# At3g21140, Pyridoxamine 5'-phosphate oxidase family protein, Arabidopsis thaliana

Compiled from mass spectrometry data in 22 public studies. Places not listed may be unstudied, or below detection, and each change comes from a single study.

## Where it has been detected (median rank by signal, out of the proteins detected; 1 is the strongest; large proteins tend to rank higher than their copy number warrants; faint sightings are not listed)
- mature pollen [#1000 of 3700 (1 study)]
- root [#1800 of 6600 (3 studies, 1600 to 3700)]
- cultured cells [#1500 of 3500 (3 studies, 1500 to 1600)]
- cell suspension culture [#1900 of 4800 (1 study)]
- seed [#2600 of 7800 (1 study)]
- whole plant [#2200 of 4600 (4 studies, 1700 to 6200)]
- leaf [#2200 of 4300 (1 study)]
- seedling [#2900 of 5700 (6 studies, 1700 to 3400)]
- shoot [#3900 of 6100 (2 studies, 3600 to 4300)]

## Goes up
- 72 h vs 48 h after imbibition [seeds of Arabidopsis thaliana Col-0]: 2× (n=3)

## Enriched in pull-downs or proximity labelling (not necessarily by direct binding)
- GFP-FREE1 pull-down vs GFP alone [anti-GFP pull-downs from Arabidopsis thaliana seedlings]: quantified only in GFP-FREE1 (n=3)
- ACINUS-VENUS-TurboID pull-down vs YFP-TurboID control pull-down [anti-GFP pull-downs from nucleus-enriched extracts of 10-day-old Arabidopsis thaliana seedlings]: quantified only in ACINUS bait (n=3)